## Cer 44:1;O3

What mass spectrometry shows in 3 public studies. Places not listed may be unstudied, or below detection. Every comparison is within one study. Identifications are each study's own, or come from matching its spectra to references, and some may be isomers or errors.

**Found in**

• tongue (Homo sapiens)	1 study
• A375 cells (Homo sapiens)	1 study
• feces (Mus musculus)	1 study